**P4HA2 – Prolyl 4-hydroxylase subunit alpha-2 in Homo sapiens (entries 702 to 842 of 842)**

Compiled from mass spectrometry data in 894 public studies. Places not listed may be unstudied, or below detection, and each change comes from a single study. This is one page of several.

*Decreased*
human A375 melanoma cells; CR-1-31-B (10 nM, 36 h) vs DMSO: 1.8× (n=4)
BRAF-inhibitor-resistant human A375R melanoma cells selected with PLX4032; CR-1-31-B (10 nM, 36 h) vs DMSO: 2.2× (n=4)
human A549 cells; PR8 wild-type influenza A virus infection vs mock: 2.6× (n=6)
human A549 cells; PR8 virus with NS1 F103/M106 infection vs mock: 4.1× (n=6)
human A549 cells; influenza A virus infection (18 h) vs mock: 1.7× (n=3)
human A549-ACE2 cells; tubercidin vs DMSO, SARS-CoV infected: 1.8× (n=4)
human A549-ACE2 cells; tubercidin vs DMSO, SARS-CoV-2 infected: 1.9× (n=4)
human A549-ACE2 cells; SARS-CoV-2 infection (24 h) vs uninfected: 1.6× (n=2)
extracellular vesicles isolated from human amniotic fluid; term vs second trimester gestation: 4.2× (n=6)
human ASC/TERT1 adipose-derived mesenchymal stem cells carrying an empty vector; osteogenic induction for 14 days vs growth medium (day 0), mock control cells: 1.8× (n=3)
human ASC/TERT1 adipose-derived mesenchymal stem cells carrying a control shRNA vector; osteogenic induction for 14 days vs growth medium (day 0), control shRNA cells: 2.6× (n=3)
human bone marrow mesenchymal stem cells (hBMSCs) cultured on porous Ti-6Al-4V scaffolds for 24 h; TNT10 nanotube surface vs untreated titanium scaffold: 1.7× (n=3)
human BxPC-3 pancreatic ductal adenocarcinoma cells; RS-35d (20 µM, 24 h) vs DMSO vehicle: 19× (n=3)
human Calu-3 cells; SARS-CoV-2 infection (24 h) vs mock: 2× (n=3)
cultured human cancer cells; IMT1 (96 h) vs untreated: 2.6× (n=5)
engineered cardiac microtissues from human embryonic stem cell-derived cardiomyocytes and fibroblasts; hESC-macrophage engraftment vs no macrophages, day 14: 1.7× (n=9)
primary human coronary artery smooth muscle cells; osteogenic medium vs normal medium, day 14: 3.4× (n=3)
10-week cortical organoids differentiated from human induced pluripotent stem cells vs human induced pluripotent stem cells (UCLiOO017-A-1 line); cortical organoids (IDMA medium) vs undifferentiated iPSCs: quantified only in iPSC (n=3)
CT5-3hTERT cancer-associated fibroblast spheroids; everolimus vs DMSO: 1.6× (n=3)
cultured human cells (FamC set); Torin vs DMSO: 1.5× (n=4)
cultured human cells (FamB set); Torin vs DMSO: 1.4× (n=4)
human cultured cells; cysteine vs untreated: 3.3× (n=3)
normal human dermal fibroblasts cultured in vitro; conversion into adipocyte-like cells vs non-converted fibroblasts: 1.7× (n=6)
human neural stem cells differentiated in culture for 14 days vs human neural stem cells in culture; 14 days of differentiation (PBS) vs undifferentiated: 1.7× (n=3)
human neocortex-derived neuroepithelial stem cell cultures; 30 days of differentiation vs undifferentiated stem cells: 4.4× (n=3)
human neocortex-derived neuroepithelial stem cell cultures; 60 days of differentiation vs undifferentiated stem cells: 3× (n=3)
human neocortex-derived neuroepithelial stem cell cultures; 90 days of differentiation vs undifferentiated stem cells: 4.5× (n=3)
human neocortex-derived neuroepithelial stem cell cultures; 120 days of differentiation vs undifferentiated stem cells: 2.8× (n=2)
adipocytes differentiated in culture from stromal vascular fraction cells of human subcutaneous adipose tissue; rosiglitazone vs solvent control: 2.7× (n=7)
human DLD-1 colon cancer cells; 40 µM berberine vs DMSO control: 2.3× (n=3, technical repeats)
nuclear fraction of primary human foreskin fibroblasts; HSV-1 RF (3 h) vs mock: 2× (n=3)
human gingival fibroblasts cultured in vitro; HSV-1 infection 36 h vs 0 h: 1.7× (n=3)
human gingival fibroblasts cultured in vitro; HSV-1 infection 48 h vs 0 h: 1.7× (n=3)
human gingival fibroblasts cultured in vitro; HSV-1 infection 72 h vs 0 h: 1.8× (n=3)
human HEK293 cells; BI03058451 (1 µM, 24 h) vs DMSO: 1.7× (n=3)
human HEK293 cells; cycloheximide (100 µg/ml, 24 h) vs DMSO: 1.7× (n=3)
human HEK293 cells; CC-885 (1 µM, 24 h) vs DMSO: 1.7× (n=3)
human HEK293 wild-type cells; hypoxia (1% O2, 1 week) vs normoxia (21% O2): 2.4× (n=3)
hepatic progenitor cells (day 9 of differentiation) derived from human embryonic stem cells; HNF4A DNA-binding domain deletion vs wild type, at day 9: 1.6× (n=4)
immature hepatocytes (day 16 of differentiation) derived from human embryonic stem cells; HNF4A DNA-binding domain deletion vs wild type, at day 16: 4.5× (n=4)
human HFF-1 foreskin fibroblasts; HCMV infection (72 h) vs mock, in wild-type cells: 1.6× (n=4)
human HFF-1 foreskin fibroblasts; HCMV infection (72 h) vs mock, in ZAP knockout cells: 1.9× (n=4)
human HFF-1 foreskin fibroblast cells; monkeypox virus infection (24 h) vs mock infection (24 h): 2.5× (n=5)
human HFFF-TERT telomerase-immortalised foreskin fibroblasts; MVA infection (12 h) vs mock-infected: 1.4× (n=2)
human HFFF-TERT telomerase-immortalised foreskin fibroblasts; MVA infection (18 h) vs mock-infected: 1.5× (n=2)
human HFFF-TERT telomerase-immortalised foreskin fibroblasts; MVA infection with cytosine arabinoside (18 h) vs mock-infected: 1.4× (n=2)
human HT-1080 cells; NCGC-6782 (1 µM, 24 h) vs DMSO: 1.8× (n=4)
polysomes isolated from human Huh7 cells; poliovirus (4 h) vs mock: quantified only in Mock (n=3)
human Huh7.5 hepatoma cells transduced with lentivirus; Zika virus infection vs mock, in empty-vector control cells: 1.8× (n=4)
human Huh7.5 hepatoma cells transduced with lentivirus; dengue virus 2 infection vs mock, in empty-vector control cells: 1.7× (n=5)
human induced pluripotent stem cells 201B7 vs human dermal fibroblasts HDF1388 in culture; iPSC 201B7 vs parental dermal fibroblasts: 6.1× (n=3)
macrophages differentiated from human induced pluripotent stem cells; IFNγ plus LPS vs IL-4 (48 h): 1.8× (n=3)
human KOLF2.1J iPSCs differentiated into neurons in culture; day 7 of neuronal differentiation vs undifferentiated iPSCs: 1.6× (n=5)
human KOLF2.1J iPSCs differentiated into neurons in culture; day 10 of neuronal differentiation vs undifferentiated iPSCs: 3.1× (n=5)
human KOLF2.1J iPSCs differentiated into neurons in culture; day 14 of neuronal differentiation vs undifferentiated iPSCs: 2.3× (n=5)
human KOLF2.1J iPSCs differentiated into neurons in culture; day 21 of neuronal differentiation vs undifferentiated iPSCs: 2.2× (n=5)
human KOLF2.1J iPSCs differentiated into neurons in culture; day 28 of neuronal differentiation vs undifferentiated iPSCs: 3.8× (n=5)
human NGN3-inducible iPSC-derived neurons (NGN3m line) differentiated in culture; day 5 vs day 3 of doxycycline-induced NGN3 differentiation: 1.7× (n=3)
human K029A melanoma cells; pitavastatin plus GGPP vs pitavastatin alone, in BRAF-inhibitor resistant cells: 1.9× (n=3)
human LNCaP prostate cancer cells vs human RWPE-1 benign prostate epithelial cells; LNCaP prostate cancer cells vs benign RWPE-1 cells, both in MEM: 1.9× (n=3)
human MCF7 breast cancer cells; long-term estrogen-deprived (LTED) vs parental, both serum-starved and unstimulated: 2.9× (n=3)
human MCF7 breast cancer cells; tamoxifen-resistant (TAMR) vs parental, both serum-starved and unstimulated: 2× (n=3)
human MCF7 breast cancer cells; long-term estrogen-deprived (LTED) cells in their own estrogen-free medium vs parental cells in normal medium: 3× (n=3)
human MCF7 breast cancer cells; tamoxifen-resistant (TAMR) cells with 4-hydroxytamoxifen vs parental cells in normal medium: 1.6× (n=3)
human MCF7 breast cancer cells; long-term estrogen deprivation vs parental regular medium: 3.2× (n=3)
human MD55A3 melanoma cells; IFNγ (250 U/ml, 48 h) vs untreated: 3.8× (n=2)
human MDA-MB-231 triple-negative breast cancer cells; TR-57 (150 nM, 48 h) vs DMSO vehicle: 2.2× (n=11)
human MDA-MB-231 breast cancer cells vs human MCF-10A breast epithelial cells; MDA-MB-231 triple-negative breast cancer cells vs non-tumorigenic MCF-10A cells: 2.7× (n=9)
human MRC-5 lung fibroblast cells; baicalein vs control, both stimulated with TGF-β1: 1.9× (n=3)
immortalized human skeletal muscle cells (7304.1 line) in differentiation medium vs immortalized human skeletal muscle cells (7304.1 line) in proliferation medium; differentiation medium vs proliferation medium: 1.7× (n=3)
human NB1 neuroblastoma cells; ALKAL2 with lorlatinib vs ALKAL2 alone, 24 h: 1.6× (n=2)
human NCI-H1944 lung adenocarcinoma cells; IFN-γ (48 h) vs no IFN-γ, both with negative control siRNA: 1.7× (n=3)
human NCI-H1944 lung adenocarcinoma cells; IFN-γ (48 h) vs no IFN-γ, both with PTP4A1 siRNA: 1.4× (n=3)
human OCI-Ly18 diffuse large B cell lymphoma cells; EZH2 inhibitor vs DMSO: 1.8× (n=4)
human OCI-Ly18 diffuse large B cell lymphoma cells; DOT1L inhibitor plus EZH2 inhibitor vs DMSO: 1.8× (n=4)
human OE33 oesophageal adenocarcinoma cells; radioresistant OE33R vs parental radiosensitive OE33P: 2.5× (n=4)
human ReNcell neural stem cells differentiated into neurons; day 8 vs day 0 of neuronal induction, 2D culture: 1.8× (n=2)
human ReNcell neural stem cells differentiated into neurons; day 18 vs day 0 of neuronal induction, 2D culture: 2.7× (n=2)
human induced pluripotent stem cell-derived retinal pigment epithelium monolayers; 48 h after enzymatic dissociation vs undissociated monolayer: 1.3× (n=3)
human RPE1 cells arrested in G1 with palbociclib; enlarged cells vs contact-inhibited cells, both in palbociclib for 6 days: 1.4× (n=3)
human RPTEC/TERT1 renal proximal tubular epithelial cells; FLCN knockout vs FLCN wild-type: 1.9× (n=3)
in vitro differentiated human SGBS adipocytes; 10 µM TBBPS vs DMSO (4 days): 1.6× (n=4)
in vitro differentiated human SGBS adipocytes; rosiglitazone vs DMSO (8 days): 1.7× (n=3)
in vitro differentiated human SGBS adipocytes; 10 µM TBBPS vs DMSO (8 days): 1.8× (n=4)
in vitro differentiated human SGBS adipocytes; 10 µM TCBPS vs DMSO (8 days): 1.6× (n=4)
human SH-SY5Y neuroblastoma cells; differentiated vs undifferentiated, wild type: 5.3× (n=3)
human SH-SY5Y neuroblastoma cells; differentiation for 10 days vs undifferentiated, wild type: 1.5× (n=3)
human SK-N-BE2 neuroblastoma cells expressing Cas9; MPP8 knockout vs non-targeting control: 1.6× (n=3)
sonicate fluid from arthroplasty components removed at revision surgery from people; periprosthetic joint infection vs non-infectious arthroplasty failure: 2.6× (n=24)
human SW620 colorectal adenocarcinoma cells vs human SW480 colorectal adenocarcinoma cells; SW620 vs SW480 cells: 2.5× (n=3)
human U251 glioblastoma cells under continuous temozolomide treatment; temozolomide for 3 days vs untreated: 1.5× (n=5)
human U251 glioblastoma cells under continuous temozolomide treatment; temozolomide for 6 days vs untreated: 1.6× (n=5)
human U-2 OS osteosarcoma cells; 32 °C vs 37 °C in non-silencing control cells: 2× (n=4)
human U-2 OS osteosarcoma cells; 32 °C vs 37 °C in CPSF6 knockdown cells: 1.9× (n=4)
chromatin fraction of human U2OS cells; H2O2 (60 min) vs untreated: 1.7× (n=4)
primary human umbilical vein endothelial cells (HUVEC) cultured in vitro; 1 mM glyoxal (48 h) vs untreated: 1.5× (n=4)
human UM-Chor1 chordoma cells expressing Cas9; TBXT-inhibiting DARPin D4 vs control DARPin E3_5, both with IGFBP3 knockout: 1.9× (n=3)
human VL-17A cells (HepG2 derivative overexpressing alcohol dehydrogenase and CYP2E1); 100 mM ethanol for 48 h vs untreated: 1.8× (n=5)
human WERI-RB1 retinoblastoma cells; etoposide-resistant WERI-ETOR vs parental WERI-RB1: 1.5× (n=5)

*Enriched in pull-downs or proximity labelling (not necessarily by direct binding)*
anti-HA pull-downs of ER-enriched post-mitochondrial fractions from human A549 cells; calnexin-HA pull-down vs untagged-cell pull-down, mock-infected: 5.4× (n=6)
anti-HA Lyso-IP from human ARPE19 cells; TMEM192-HA Lyso-IP of wild type cells vs cells without HA tag: 3.5× (n=4)
RHBDL4 substrate-trap pull-downs from human cells; RHBDL4 Dap trap vs catalytically dead Ala RHBDL4: quantified only in Dap trap (n=3)
streptavidin pull-downs of biotinylated proteins from human cells expressing APEX constructs; APEX-KCNK3 pull-down vs YFP or empty-vector control: quantified only in APEX-KCNK3 (n=3)
anti-FLAG pull-downs from human HEK293T cells; FLAG-SCRIB pull-down vs control pull-down: quantified only in SCRIB bait (n=9)
Strep-Tactin pull-downs from human HEK293T whole cell extract; Strep-tagged ubiquitin pull-down vs empty beads: quantified only in Ub wild type (n=3)
streptavidin pull-downs of biotinylated proteins from human HEK293T cells transiently expressing APEX2 fusion proteins; GPER1-APEX2 proximity labelling vs APEX2-NES control: 61× (n=3)
streptavidin pull-downs of biotinylated proteins from human HEK293T cells transiently expressing APEX2 fusion proteins; GPER1-APEX2 with estradiol vs APEX2-NES control: 70× (n=3)
human HEK293T cells expressing EMC3-mScarlet epitope-tag constructs; ER-tag anti-HA IP vs control-tag IP: 440× (n=3)
anti-AAK1 immunoprecipitates from human hTERT RPE1 cells; anti-AAK1 IP from wild-type vs AAK1 knockout cells: 4.1× (n=4)

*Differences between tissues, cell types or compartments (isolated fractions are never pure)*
Homo sapiens; embryonal carcinoma cells vs foreskin fibroblasts: 3.3× lower (n=3)
Homo sapiens; blood outgrowth endothelial cells vs umbilical vein endothelial cells, both untreated: 2.9× higher (n=3)
archival FFPE triple-negative breast cancer tissue, laser-microdissected cellular neighborhoods; immune-enriched vs tumor-enriched cellular neighborhood: 2× lower (n=4)
Homo sapiens; fibroblasts vs embryonic stem cells: 13× higher (n=3)
Homo sapiens; fibroblasts vs iPSCs: 18× higher (n=3)
Homo sapiens; foreskin fibroblasts vs H9 embryonic stem cells: 8.2× higher (n=3)
Homo sapiens; foreskin fibroblasts vs HS980 embryonic stem cells: 8.7× higher (n=3)
Homo sapiens foreskin fibroblasts; nuclear vs cytoplasmic fraction, mock-infected: 2.9× lower (n=3)
Homo sapiens plasma membrane; HBMEC/ciB vs hCMEC/D3 plasma membrane: 1.8× lower (n=3)
Homo sapiens hCMEC/D3 cells; plasma membrane vs crude membrane in hCMEC/D3 cells: 1.7× lower (n=3)
Homo sapiens; HCT116 vs HCT15 cells, both with BSA vehicle: 1.5× lower (n=6)
Homo sapiens HEK293F cells; nuclear fraction vs cytoplasmic fraction: 2× lower (n=4)
human HEK293T cells expressing cleavable epitope-tagged SEC61b; microsomes vs cell lysate: 4.3× higher (n=3)
Homo sapiens; HLE cells vs PH5CH hepatocytes: 1.8× lower (n=3)
Homo sapiens; HT-29 cells vs iPSCs: 1.7× higher (n=3)
Homo sapiens; HUVECs vs iPSCs: 5.9× higher (n=3)
Homo sapiens; hiPS cells vs HEK293 cells, both carrying inducible KRAB-dCas9: 9.7× lower (n=3)
Homo sapiens; KURAMOCHI vs OVSAHO cells: 1.7× higher (n=6)
Homo sapiens; KURAMOCHI vs NIHOVCAR3 cells: 4.7× higher (n=6)
Homo sapiens; KURAMOCHI vs CAOV3 cells: 3.3× higher (n=6)
extracellular vesicles from human MDA-MB-231 breast cancer cells; MoVes vs small EVs: 5.3× higher (n=3)
human neural stem cells; nucleus vs whole cell input: 1.7× lower (n=4)
human neural stem cells; nucleus vs cytosol: 1.8× lower (n=4)
Homo sapiens; ductal organoids vs exocrine tissue: 3.1× higher (n=2)
Homo sapiens; stroma vs tumor epithelium: 2.9× higher (n=15)
Homo sapiens; SCC-25 cells vs HSC-6 cells: 3.8× higher (n=3)
Homo sapiens; subacromial bursa vs supraspinatus tendon: 2.1× lower (n=7)
Homo sapiens; fibroblast-like synoviocytes vs mesenchymal stromal cells: 3.4× lower (n=5)
Homo sapiens trophectoderm stem cells; extracellular vesicles vs whole cell lysate: 2.3× lower (n=6)

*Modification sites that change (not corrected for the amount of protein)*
K300 acetylation (O15460): human HAP1 cells; HDAC3 knockout with catalytically inactive HDAC3 vs wild type: 1.4× higher (n=3)
K511 acetylation (O15460): human HAP1 cells; HDAC3 knockout with catalytically inactive HDAC3 vs wild type: 1.5× higher (n=3)
S346 phosphorylation (O15460): human MM.1S multiple myeloma cells; z-VAD-FMK added to carfilzomib vs carfilzomib alone: 4.4× higher (n=3)